## Rattus norvegicus Spin1 (Spindlin-1)

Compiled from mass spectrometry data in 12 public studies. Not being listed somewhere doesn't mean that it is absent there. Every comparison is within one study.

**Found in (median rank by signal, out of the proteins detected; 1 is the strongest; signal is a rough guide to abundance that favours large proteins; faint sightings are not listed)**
• R28 cells	no. 1600 of 4200 (1 study)
• Sertoli cells	no. 2200 of 4400 (1 study)
• glomerulus	no. 2700 of 6200 (1 study)
• cortical neurons	no. 2500 of 4700 (1 study)
• heart primordium	no. 3100 of 7200 (1 study)
• INS-1 cells	no. 3000 of 5000 (1 study)
• primitive heart tube	no. 3700 of 7100 (1 study)
• kidney	no. 3900 of 7600 (2 studies, 2600 to 5100)
• kidney tubules	no. 3800 of 5900 (1 study)
• INS-1E cells	no. 5400 of 10000 (1 study)
• cultured neuronal cells	no. 4300 of 6300 (1 study)
• hippocampus	no. 5200 of 8500 (2 studies, 4500 to 5800)

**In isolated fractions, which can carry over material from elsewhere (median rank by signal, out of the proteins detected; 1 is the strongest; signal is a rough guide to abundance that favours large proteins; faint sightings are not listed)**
• INS-1E cells, nucleus	no. 2400 of 9300 (1 study)

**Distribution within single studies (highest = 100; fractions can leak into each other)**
• fractions of INS-1E cells: nucleus 100, membranes 52, whole 23, cytoplasm 11

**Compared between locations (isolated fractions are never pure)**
• Rattus norvegicus INS-1E cells | cytoplasm vs total lysate | 3x lower (n=3)
• Rattus norvegicus INS-1E cells | membrane fraction vs total lysate | 1.8x higher (n=3)
• Rattus norvegicus INS-1E cells | nucleus vs total lysate | 4x higher (n=3)
• Rattus norvegicus | tubules vs glomeruli, after ex vivo perifusion | 2.7x lower (n=3)